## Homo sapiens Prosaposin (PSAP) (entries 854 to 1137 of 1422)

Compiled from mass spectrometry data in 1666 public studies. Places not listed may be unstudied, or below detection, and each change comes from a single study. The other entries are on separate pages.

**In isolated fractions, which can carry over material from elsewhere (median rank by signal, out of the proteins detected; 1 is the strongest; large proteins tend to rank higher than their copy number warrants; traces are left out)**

• PANC-1 cells, culture medium; #20 of 1600 (3 studies, 17 to 46)
• Caco-2 cells, culture medium; #24 of 2100 (2 studies, 17 to 32)
• NBL-S cells, plasma membrane; #38 of 4800 (1 study)
• SK-N-AS cells, plasma membrane; #38 of 4400 (1 study)
• colorectal cancer cell lines, culture medium; #37 of 4100 (1 study)
• A549 cells, late endosomes (Homo sapiens with Influenza A virus); #50 of 7200 (1 study)
• amniotic epithelial cells, culture medium; #19 of 890 (1 study)
• LN-308 cells, culture medium; #21 of 1100 (1 study)
• KM12L4a cells, culture medium; #35 of 2700 (1 study)
• MIA PaCa-2 cells, culture medium; #34 of 2500 (3 studies, 15 to 59)
• hippocampus, RIPA buffer extract; #47 of 4200 (1 study)
• A549 cells, culture medium; #28 of 1400 (3 studies, 13 to 70)
• circulating angiogenic cells, culture medium; #26 of 1100 (1 study)
• HEK293T cells, lysosomes; #41 of 2700 (1 study)
• RPE-1 cells, culture medium; #13 of 270 (2 studies, 4 to 22)
• brain microvascular endothelial cells, extracellular vesicles; #38 of 2200 (2 studies, 35 to 40)
• NB-19 cells, culture medium; #22 of 750 (1 study)
• MHCC97L cells, culture medium; #27 of 1100 (1 study)
• pancreatic cells, culture medium; #16 of 370 (1 study)
• pancreatic ductal adenocarcinoma cells, secretome; #47 of 3100 (1 study)
• RKO cells, culture medium; #40 of 2200 (1 study)
• metastatic melanoma tissue, extracellular vesicles; #68 of 6000 (1 study)
• pancreatic cancer cell lines, culture medium; #54 of 2900 (2 studies, 54 to 55)
• AsPC-1 cells, culture medium; #37 of 1300 (1 study)
• HT-29 cells, culture medium; #51 of 2200 (1 study)
• dermal fibroblasts, culture medium; #40 of 1300 (2 studies, 30 to 49)
• K562 cells, mitochondria insoluble fraction; #57 of 2700 (1 study)
• NB-EBC1 cells, plasma membrane; #80 of 5000 (1 study)
• LoVo cells, culture medium; #54 of 2100 (1 study)
• SUIT-2 cells, culture medium; #52 of 1900 (1 study)
• iPSC-derived astrocytes, culture medium; #71 of 3100 (1 study)
• cingulate gyrus, sarkosyl-insoluble fraction; #42 of 1100 (1 study)
• myotubes, culture medium; #65 of 2500 (1 study)
• dental calculus, insoluble fraction (microbial community with Homo sapiens); #23 of 290 (1 study)
• colorectal cancer organoids, culture medium; #82 of 3700 (1 study)
• H1975 cells, culture medium; #47 of 1200 (1 study)
• endometrial tumor, extracellular vesicles; #41 of 900 (1 study)
• mesenchymal stromal cells, culture medium; #17 of 150 (1 study)
• HUVEC, culture medium; #77 of 3100 (1 study)
• MDA-MB-231 cells, culture medium; #70 of 2300 (4 studies, 26 to 300)
• SH-SY5Y cells, plasma membrane; #100 of 4600 (1 study)
• COLO 205 cells, culture medium; #73 of 2200 (1 study)
• HCT116 cells, membranes; #90 of 3100 (2 studies, 14 to 170)
• HNSCC cell lines, culture medium; #92 of 3000 (1 study)
• glioblastoma cells, culture medium; #82 of 2400 (1 study)
• hippocampus, lysis buffer extract; #110 of 4300 (1 study)
• HS-5 cells, culture medium; #75 of 1900 (1 study)
• LN-229 cells, culture medium; #24 of 200 (1 study)
• HT-29 cells, extracellular vesicles; #83 of 2300 (1 study)
• lung cancer cell lines, culture medium; #110 of 4100 (1 study)
• Kelly cells, culture medium; #48 of 690 (1 study)
• HCC4018 cells, culture medium; #71 of 1500 (1 study)
• H1703 cells, culture medium; #62 of 1100 (1 study)
• bronchoalveolar lavage fluid, depleted of abundant proteins; #78 of 1700 (1 study)
• monocyte-derived macrophages, culture medium; #58 of 930 (1 study)
• keratinocytes, culture medium; #77 of 1600 (1 study)
• H3255 cells, culture medium; #58 of 840 (1 study)
• WI-26 fibroblasts, culture medium; #89 of 2000 (1 study)
• K562 cells, lysosomal insoluble fraction; #120 of 3600 (1 study)
• Huh7 cells, culture medium; #84 of 1400 (1 study)
• fibroblasts, organelles (Homo sapiens with Murine respirovirus); #180 of 6700 (1 study)
• HPDE cells, culture medium; #99 of 2000 (1 study)
• adipose-derived stem cells, culture medium; #60 of 700 (1 study)
• fibroblasts, organelles; #190 of 6700 (1 study)
• adipocytes, culture medium; #92 of 1600 (1 study)
• retina, lysis buffer extract; #150 of 4400 (1 study)
• retinal pigment epithelium, mitochondria-enriched fraction; #150 of 4100 (1 study)
• MDA-MB-231 cells, perchloric acid-soluble fraction; #56 of 540 (1 study)
• NLF cells, plasma membrane; #160 of 4300 (1 study)
• H2228 cells, culture medium; #89 of 1300 (1 study)
• amniotic mesenchymal stem cells, culture medium; #77 of 970 (1 study)
• brain microvascular endothelial cells, culture medium; #100 of 1700 (1 study)
• HaCaT cells, culture medium; #83 of 1100 (3 studies, 43 to 120)
• iPSC-derived cardiomyocytes, culture medium; #100 of 1500 (1 study)
• HCT116 cells, culture medium; #130 of 2400 (2 studies, 110 to 140)
• lung microvascular endothelial cells, culture medium; #44 of 300 (1 study)
• HCC4006 cells, culture medium; #75 of 850 (1 study)
• IMR-5 cells, plasma membrane; #170 of 4500 (1 study)
• cerebrospinal fluid, depleted of abundant proteins; #70 of 730 (4 studies, 60 to 200)
• LS1034 cells, culture medium; #200 of 5700 (1 study)
• LoVo cells, extracellular vesicles; #120 of 2000 (1 study)
• retina, RIPA buffer extract; #180 of 4600 (1 study)
• breast cancer cell lines, culture medium; #100 of 1500 (1 study)
• fibroblasts, culture medium; #62 of 510 (2 studies, 54 to 70)
• ASC52telo cells, extracellular vesicles; #170 of 3700 (1 study)
• cancer-associated fibroblasts, culture medium; #130 of 2300 (2 studies, 120 to 150)
• pancreatic stellate cells, culture medium; #130 of 2100 (1 study)
• nasal epithelial cells, mucus; #180 of 4000 (1 study)
• mesenchymal stromal cells, extracellular vesicles; #140 of 2200 (1 study)
• prostate cancer cells, culture medium; #180 of 3600 (2 studies)
• brain, sarkosyl-insoluble fraction; #150 of 2500 (1 study)
• aqueous humor, depleted of abundant proteins; #70 of 530 (1 study)
• H1650 cells, culture medium; #82 of 730 (1 study)
• urine, extracellular vesicles; #120 of 1600 (8 studies, middle half 39 to 270)
• adipose-derived mesenchymal stem cells, culture medium; #50 of 270 (1 study)
• brain microvessels, microvessels; #120 of 1600 (1 study)
• cerebellum, extracellular matrix; #61 of 390 (1 study)
• THP-1 macrophages, culture medium; #99 of 970 (3 studies, 40 to 140)
• U251 cells, culture medium; #45 of 200 (1 study)
• SW1573 cells, culture medium; #99 of 970 (1 study)
• HEK293T cells, mitochondria; #170 of 2800 (1 study)
• K562 cells, mitochondria soluble fraction; #150 of 2200 (1 study)
• substantia nigra, synaptosomes; #100 of 1100 (1 study)
• cerebral cortex, microvessels; #250 of 6100 (1 study)
• 3D bone model, culture medium; #150 of 2300 (1 study)
• hTERT-RPE1 cells, culture medium; #76 of 540 (1 study)
• A431 cells, culture medium; #110 of 1100 (1 study)
• appendix, lysosome-enriched fraction; #150 of 2100 (1 study)
• cerebral organoids, extracellular vesicles; #120 of 1300 (1 study)
• hippocampus, extracellular matrix; #78 of 500 (1 study)
• osteochondral explant culture medium, culture medium; #74 of 450 (1 study)
• breast milk, milk serum; #51 of 200 (1 study)
• platelets, secretome; #160 of 1900 (1 study)
• lung, soluble fraction; #180 of 2300 (1 study)
• articular cartilage explants, culture medium; #80 of 460 (1 study)
• bronchial epithelial cells, apical secretome; #85 of 500 (1 study)
• bronchial epithelial cells, mucus; #240 of 4000 (1 study)
• HEK293 cells, culture medium; #170 of 1900 (2 studies, 100 to 240)
• N/TERT keratinocytes, culture medium; #110 of 740 (1 study)
• prefrontal cortex, extracellular matrix; #74 of 350 (1 study)
• blood vessel organoids, secretome; #92 of 510 (1 study)
• KU812 cells, RNA-binding proteome; #150 of 1400 (1 study)
• HEK293 cells, mitochondria; #230 of 3100 (4 studies, 97 to 260)
• seminal plasma, extracellular vesicles; #110 of 720 (1 study)
• cerebrospinal fluid, bead-enriched fraction; #120 of 880 (1 study)
• dental pulp stem cells, culture medium; #200 of 2300 (1 study)
• adipose-derived mesenchymal stromal cells, culture medium; #130 of 870 (4 studies, 33 to 190)
• mesenchymal stem cells, culture medium; #130 of 950 (1 study)
• stem cells from human exfoliated deciduous teeth, culture medium; #200 of 2100 (1 study)
• MDA-MB-231 cells, extracellular vesicles; #170 of 1600 (2 studies, 90 to 260)
• LN-18 cells, culture medium; #100 of 510 (1 study)
• lung, extracellular vesicles; #190 of 1800 (1 study)
• HBEC34-KT cells, culture medium; #170 of 1400 (1 study)
• HPDE H6c7 cells, culture medium; #110 of 510 (1 study)
• frontal cortex, high-speed pellet; #160 of 1100 (1 study)
• pancreatic cancer stem cells, culture medium; #180 of 1400 (1 study)
• RPE1 cells, DNA-protein cross-links; #230 of 2200 (1 study)
• amniotic fluid, depleted of abundant proteins (Homo sapiens with Human cytomegalovirus); #150 of 960 (1 study)
• neutrophils, neutrophil extracellular traps; #120 of 640 (1 study)
• lung, insoluble fraction; #180 of 1400 (1 study)
• Caco-2 cells, membranes; #250 of 2600 (1 study)
• bone marrow mesenchymal stromal cells, culture medium; #220 of 1900 (1 study)
• MCF-7 cells, extracellular vesicles; #230 of 2000 (2 studies, 140 to 320)
• parietal cortex, extracellular matrix; #130 of 590 (1 study)
• HepG2 cells, mitochondria; #220 of 1700 (1 study)
• cerebrospinal fluid, extracellular vesicles; #190 of 1300 (1 study)
• HepG2 cells, culture medium; #180 of 1100 (1 study)
• HCT116 cells, mitochondria; #290 of 2700 (1 study)
• frontal cortex, aggregate-depleted supernatant; #220 of 1500 (1 study)
• T98G cells, culture medium; #120 of 450 (1 study)
• 16HBE14o- cells, extracellular vesicles; #190 of 1200 (1 study)
• HEK293 cells, exported nanoparticle-condensate complexes; #280 of 2500 (1 study)
• 16HBE14o- cells, microvesicles; #360 of 3800 (1 study)
• bone marrow mesenchymal stem cells, culture medium; #180 of 870 (1 study)
• salivary pellicle, pellicle; #120 of 430 (1 study)
• NGP cells, plasma membrane; #450 of 5500 (1 study)
• liver, microsomes; #380 of 3800 (1 study)
• HCT116 cells, cytoplasm; #340 of 3000 (2 studies, 320 to 360)
• HepaRG cells, culture medium; #160 of 640 (1 study)
• MCF-7 cells, culture medium; #160 of 580 (1 study)
• MDA-MB-468 cells, culture medium; #330 of 2400 (1 study)
• Caco-2 cells, extracellular vesicles; #280 of 1700 (1 study)
• spinal cord, synaptoneurosomes; #510 of 5500 (1 study)
• prefrontal cortex, large extracellular vesicles; #220 of 1100 (1 study)
• white matter, extracellular vesicles; #410 of 3500 (1 study)
• MCF7 cells, membrane and organelle fraction; #290 of 1800 (1 study)
• liver, low-speed pellet; #420 of 3600 (1 study)
• NCCIT cells, membranes; #410 of 3400 (1 study)
• foreskin fibroblasts, cytoplasm; #540 of 5900 (1 study)
• vascular smooth muscle cells, extracellular vesicles; #440 of 3900 (1 study)
• SW480 cells, culture medium; #440 of 3700 (2 studies, 260 to 620)
• NCI-H2081 cells, culture medium; #280 of 1400 (1 study)
• blood serum, depleted of abundant proteins; #250 of 1100 (1 study)
• SH-SY5Y cells, cell surface; #360 of 2300 (1 study)
• H522 cells, culture medium; #270 of 1300 (1 study)
• tumoroids, culture medium; #210 of 760 (1 study)
• adipocytes, mitochondria; #350 of 2000 (1 study)
• leukocyte- and platelet-rich fibrin, culture medium; #240 of 900 (1 study)
• PANC-1 cells, extracellular vesicles; #410 of 2500 (1 study)
• U2OS cells, mitochondria; #390 of 2100 (1 study)
• skin, cellular extract; #330 of 1500 (1 study)
• iPSC-derived astrocytes, extracellular vesicles (Homo sapiens with JC polyomavirus); #520 of 3600 (1 study)
• neuroblastoma xenograft, plasma membrane; #580 of 4400 (1 study)
• pancreatic cancer cell lines, cell surface; #540 of 3600 (1 study)
• COLO 205 cells, extracellular vesicles; #430 of 2100 (1 study)
• BJ fibroblasts, protein aggregates; #360 of 1500 (1 study)
• carotid atherosclerotic plaque, extracellular vesicles; #310 of 1100 (1 study)
• HEK293T cells, culture medium; #380 of 1600 (1 study)
• pancreatic cancer cell lines, nucleus; #510 of 2800 (1 study)
• HEK293T cells, extracellular vesicles; #580 of 3400 (2 studies, 460 to 690)
• MOLM-13 cells, mitochondria; #470 of 2100 (1 study)
• DiFi cells, extracellular nanoparticles; #380 of 1300 (1 study)
• neuroblastoma tumoroids, culture medium; #370 of 1200 (1 study)
• iPSC-derived astrocytes, extracellular vesicles; #650 of 3600 (1 study)
• MIHA cells, extracellular vesicles; #460 of 1800 (1 study)
• THP-1 cells, culture medium; #480 of 2000 (1 study)
• plasma cells, cell surface; #650 of 3500 (1 study)
• Jurkat cells, extracellular vesicles; #750 of 4600 (1 study)
• breast fibroblasts, extracellular vesicles; #480 of 1900 (1 study)
• HUVEC, extracellular matrix deposit; #470 of 1700 (1 study)
• frontal cortex, sarkosyl-insoluble fraction; #520 of 2100 (1 study)
• HEK293 cells, soluble fraction; #750 of 4300 (1 study)
• MHCCLM3 cells, extracellular vesicles; #440 of 1500 (1 study)
• liver, RIPA-soluble fraction; #560 of 2200 (1 study)
• foreskin fibroblasts, nucleus; #790 of 4500 (1 study)
• MIA PaCa-2 cells, soluble fraction; #550 of 2000 (1 study)
• IMR-90 cells, soluble fraction; #1100 of 7100 (1 study)
• MEG-01 cells, secretome; #620 of 2300 (1 study)
• cerebral cortex, synaptoneurosomes; #960 of 5400 (1 study)
• fibroblasts, mitochondria; #630 of 2300 (1 study)
• blood plasma, depleted of abundant proteins; #720 of 3000 (3 studies, 230 to 830)
• LAPC-4 cells, extracellular vesicles; #1100 of 5600 (1 study)
• glioblastoma cells, mitochondria-associated membranes; #1300 of 7500 (1 study)
• fibroblasts, nucleus; #1200 of 6600 (1 study)
• angular gyrus, sarkosyl-insoluble fraction; #980 of 4000 (1 study)
• angular gyrus, Sarkosyl-soluble fraction; #1000 of 4000 (1 study)
• 16HBE14o- cells, microvesicles (Homo sapiens with Mycobacteroides abscessus); #1100 of 4500 (1 study)
• fibroblasts, nucleus (Homo sapiens with Murine respirovirus); #1300 of 6600 (1 study)
• K562 cells, mitochondria; #920 of 3100 (1 study)
• MDA-MB-231 cells, cytosol; #1100 of 4200 (1 study)
• PC-3 cells, membranes; #1300 of 4600 (1 study)
• HCT116 cells, nucleus; #1300 of 4700 (1 study)
• fibroblasts, cytosol (Homo sapiens with Murine respirovirus); #1800 of 5900 (1 study)
• IMR-90 cells, insoluble fraction; #2100 of 7300 (1 study)

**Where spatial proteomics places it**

• lysosome; Flp-In 293 cells, MRC-5 cells, HFFF2 cells, fibroblasts, U2OS cells, HEK293 cells, SGBS preadipocytes, A549 cells

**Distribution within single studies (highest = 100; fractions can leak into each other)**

• kidney cancer cell lines 100, biliary tract cancer cell lines 99, prostate cancer cell lines 71, central nervous system cancer cell lines 66, down to thyroid cancer cells 30
• HCC1569 cells 100, HCC1187 cells 83, HCC70 cells 77, MCF7 cells 73, down to BT-549 cells 52
• HCC38 cells 100, HCC1419 cells 77, MCF7 cells 68, HCC1143 cells 66, down to SUM149PT cells 45
• HCC2157 cells 100, SUM185PE cells 51, HCC1937 cells 33, MDA-MB-231 cells 29, down to MDA-MB-453 cells 21
• cortical neurons 100, neural progenitor cells 67, induced pluripotent stem cells 37
• Kupffer cells 100, hepatic stellate cells 44, hepatocytes 42, liver sinusoidal endothelial cells 15
• foreskin fibroblasts 100, induced pluripotent stem cells 45, embryoid bodies 42
• HT-29 cells 100, induced pluripotent stem cells 77, RKO cells 44
• EBV B lymphoblastoid cells cell surface 100, RS4;11 cells cell surface 67, REH cells cell surface 42
• SET-2 cells 100, HL-60 cells 88, MOLM-13 cells 83, THP-1 cells 65, down to MV4-11 cells 22
• SK-MEL-3 cells 100, G-361 cells 53, SK-MEL-1 cells 51, A375 cells 33, down to RPMI-7951 cells 21
• PF-382 cells 100, RPMI-8402 cells 97, MOLT-3 cells 97, MOLT-4 cells 91, down to MHH-CALL-3 cells 30
• TT cells 100, COR-L24 cells 99, KYSE-270 cells 73, SU.86.86 cells 39
• AsPC-1 cells 100, Hs 766T cells 54, MIA PaCa-2 cells 48, PL45 cells 37
• Caco-2 cells membranes 100, SK-BR-3 cells membranes 22, PNT2 cells membranes 10
• Jurkat cells 100, SK-N-AS cells 51, CAL-33 cells 48, HEK293T cells 22
• vertebra 100, skull 71, pelvis 49
• RPE1 cells 100, U2OS cells 58, HCT116 cells 29, HEK293T cells 18
• HLE cells 100, PLC/PRF/5 cells 91, Huh7 cells 81, HLF cells 79, down to Hep3B cells 27
• SK-MEL-2 cells 100, BLM cells 46, SK-MEL-147 cells 43, NCI-H2030 cells 39, down to Jurkat cells 22
• HPAC cells 100, PANC-1 cells 87, AsPC-1 cells 35, MIA PaCa-2 cells 32, down to SW1990 cells 24
• HLE cells 100, PLC/PRF/5 cells 90, Huh7 cells 81, HLF cells 78, down to Hep3B cells 27
• astrocytes 100, GIN28 cells 40, GIN8 cells 37, GIN31 cells 35
• PANC-1 cells 100, PANC-1 and stellate cell co-culture 91, pancreatic stellate cells 47
• CaOV3 cells 100, SK-OV-3 cells 52, OVSAHO cells 50, JHOC-5 cells 32, down to IGROV1 cells 16
• MCF10A cells 100, MDA-MB-231 cells 40, BT-549 cells 16
• fractions of MDA-MB-231 cells: large extracellular vesicles 100, blebbisomes 67, motile vesicles 64, small extracellular vesicles 16

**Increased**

• 6 Gy irradiation (48 h) vs untreated, in PBRM1 knockout cells — human 1BR3-hTERT immortalized fibroblasts — 2.2-fold (n=2)
• PeS-9 (4 µM, 48 h) vs DMSO vehicle — human 22Rv1 prostate cancer cells — 1.7-fold (n=3)
• vemurafenib (24 h) vs untreated — human A375 melanoma cells — 2.4-fold (n=3)
• gefitinib (48 h) vs untreated, both with control siRNA — human A431 epidermoid carcinoma cells — 1.6-fold (n=3)
• gefitinib (48 h) vs untreated, both with BCL6 siRNA — human A431 epidermoid carcinoma cells — 1.4-fold (n=3)
• bleomycin (60 ug/mL, 72 h) vs DMSO control — human A549 lung adenocarcinoma cells — 1.5-fold (n=5)
• dexamethasone (1 µM, 48 h) vs untreated — human A549 lung adenocarcinoma cells — 1.5-fold (n=4)
• 3D culture vs 2D adherent culture, control shGFP cells — human A673 Ewing sarcoma cells — 1.4-fold (n=3)
• doxycycline-induced EWSR1-FLI1 knockdown vs untreated — human A673 Ewing sarcoma cells with doxycycline-inducible EWSR1-FLI1 shRNA — 2.8-fold (n=3)
• adrenocortical tumour vs normal adrenal tissue — adrenal gland tissue from children — 1.7-fold (n=32)
• about 31-33 weeks vs about 20 weeks of gestation — albumin-depleted amniotic fluid from pregnant women — 1.5-fold (n=7)
• term vs second trimester gestation — extracellular vesicles isolated from human amniotic fluid — 3.3-fold (n=6)
• EBV infection (2 days) vs uninfected — primary B cells isolated from human peripheral blood and cultured — 1.4-fold (n=3)
• EBV infection (7 days) vs uninfected — primary B cells isolated from human peripheral blood and cultured — 1.3-fold (n=3)
• EBV infection (14 days) vs uninfected — primary B cells isolated from human peripheral blood and cultured — 1.6-fold (n=3)
• 6 h after induction vs uninduced, both DMSO vehicle — chromatin fraction of human BLaER1 cells — 4.4-fold (n=3)
• 24 h after induction vs uninduced, both DMSO vehicle — chromatin fraction of human BLaER1 cells — 17-fold (n=3)
• 100 µM paraquat (24 h) vs untreated — primary human brain microvascular endothelial cells expanded in culture — 1.6-fold (n=3)
• triple-negative breast tumor vs matched adjacent non-tumor tissue — surgically resected breast tissue from patients with triple-negative breast cancer — 1.6-fold (n=9)
• hESC-macrophage engraftment vs no macrophages, day 3 — engineered cardiac microtissues from human embryonic stem cell-derived cardiomyocytes and fibroblasts — 2.6-fold (n=7)
• hESC-macrophage engraftment vs no macrophages, day 14 — engineered cardiac microtissues from human embryonic stem cell-derived cardiomyocytes and fibroblasts — 2.4-fold (n=9)
• TWS119 (7 µmol/L) vs DMSO — chronically stimulated human primary CD8+ T cells expanded in culture — 2.4-fold (n=3)
• day 43 vs day 0 of differentiation — human cerebral organoids derived from stem cells — 1.4-fold (n=4)
• day 70 vs day 0 of differentiation — human cerebral organoids derived from stem cells — 2.1-fold (n=4)
• day 120 vs day 0 of differentiation — human cerebral organoids derived from stem cells — 2.8-fold (n=4)
• doxycycline-induced EWSR1-FLI1 knockdown vs untreated — human CHLA-10 Ewing sarcoma cells with doxycycline-inducible EWSR1-FLI1 shRNA — 1.9-fold (n=3)
• 1% O2 vs 20% O2 for 7 days — primary human coronary artery endothelial cells cultured for 7 days — 1.6-fold (n=5)
• covalent PIN1 inhibitor CL41 vs DMSO — cultured human cells — 1.9-fold (n=2)
• covalent PIN1 inhibitor CL71 vs DMSO — cultured human cells — 1.4-fold (n=2)
• Torin plus ATR inhibitor vs Torin alone — cultured human cells (FamC set) — 2.8-fold (n=4)
• Torin plus ATR inhibitor vs Torin alone — cultured human cells (FamB set) — 2.4-fold (n=4)
• 14 days of differentiation (PBS) vs undifferentiated — human neural stem cells differentiated in culture for 14 days vs human neural stem cells in culture — 1.8-fold (n=3)